## thrC2 – Threonine synthase, Nitrososphaera viennensis

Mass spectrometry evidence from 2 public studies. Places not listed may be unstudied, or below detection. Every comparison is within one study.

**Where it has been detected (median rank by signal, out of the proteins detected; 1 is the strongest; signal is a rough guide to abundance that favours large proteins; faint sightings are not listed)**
- cultured cells: #630 of 1100 (2 studies, 550 to 700)

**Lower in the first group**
- Nitrososphaera viennensis strain EN76 cultures | 0 mM vs 0.25 mM inorganic carbon, with pyruvate | 3.2x (n=5)
- Nitrososphaera viennensis strain EN76 cultures | 0.1 mM vs 0.25 mM inorganic carbon, with pyruvate | 2.8x (n=5)